Glycine max LOC100820476 – phosphoglycolate phosphatase

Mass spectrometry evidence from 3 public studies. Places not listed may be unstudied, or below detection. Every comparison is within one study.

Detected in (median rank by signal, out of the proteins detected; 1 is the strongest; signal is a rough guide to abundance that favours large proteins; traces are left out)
leaf	no. 310 of 1900 (3 studies, 200 to 660)
leaf (Glycine max with Tetranychus urticae)	no. 240 of 840 (1 study)

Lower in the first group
Tetranychus urticae infestation (21 days) vs not infested [leaves of soybean plants (Glycine max)]: 2.2-fold (n=3)